MACROH2A1, Core histone macro-H2A, Sus scrofa [A0A480LAQ9]

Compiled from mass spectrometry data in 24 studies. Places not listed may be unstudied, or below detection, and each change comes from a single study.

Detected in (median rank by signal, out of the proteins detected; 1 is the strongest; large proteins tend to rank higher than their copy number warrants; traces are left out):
pancreatic ductal organoids | no. 270 of 8300 (1 study)
granulosa cells | no. 170 of 3100 (1 study)
IPEC-J2 cells (Sus scrofa with Salmonella enterica) | no. 210 of 2100 (1 study)
IPEC-J2 cells | no. 210 of 2000 (1 study)
pancreas | no. 400 of 6500 (2 studies, 330 to 480)
airway leukocytes | no. 250 of 2400 (1 study)
kidney | no. 360 of 3300 (1 study)
heart left ventricle | no. 460 of 3500 (1 study)
lung | no. 510 of 4200 (2 studies, 280 to 740)
anterior pituitary cells | no. 640 of 6400 (1 study)
lung | no. 560 of 4600 (1 study)
breast | no. 390 of 2200 (1 study)
caudate nucleus | no. 720 of 5100 (1 study)
glomerulus | no. 380 of 1400 (1 study)
fermented sausage (Sus scrofa with Lactococcus lactis) | no. 570 of 1900 (1 study)
lung upper lobe | no. 720 of 2900 (1 study)
articular cartilage | no. 310 of 520 (1 study)
heart | no. 740 of 2400 (1 study)
liver | no. 940 of 3700 (2 studies, 920 to 960)
longissimus dorsi muscle | no. 1100 of 5100 (1 study)
lung lower lobe | no. 900 of 3200 (1 study)
heart | no. 670 of 1400 (1 study)
artery | no. 860 of 2100 (1 study)
endometrium | no. 1400 of 5100 (1 study)
skeletal muscle | no. 1100 of 3000 (1 study)

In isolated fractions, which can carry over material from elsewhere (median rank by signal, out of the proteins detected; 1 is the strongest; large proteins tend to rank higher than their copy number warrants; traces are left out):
artery, decellularized extracellular matrix | no. 550 of 2400 (1 study)